== 1-phosphatidylinositol 4,5-bisphosphate phosphodiesterase gamma (PLCG1), Sus scrofa ==

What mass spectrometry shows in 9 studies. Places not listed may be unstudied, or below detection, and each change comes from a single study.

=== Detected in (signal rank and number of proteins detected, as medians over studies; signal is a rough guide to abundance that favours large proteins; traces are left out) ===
cerebral cortex  #1400 of 4600 (1 study)
caudate nucleus  #1700 of 5100 (1 study)
granulosa cells  #1600 of 4300 (1 study)
peripheral blood mononuclear cells  #1800 of 2800 (1 study)
endometrium  #2500 of 5100 (1 study)
right atrium  #2900 of 5200 (1 study)
left atrium  #3000 of 5200 (1 study)
left ventricle  #3100 of 5000 (1 study)
lung  #3500 of 6100 (1 study)
right ventricle  #3200 of 5000 (1 study)
lung  #3200 of 4600 (1 study)
pancreatic ductal organoids  #4400 of 8300 (1 study)
anterior pituitary cells  #4500 of 6400 (1 study)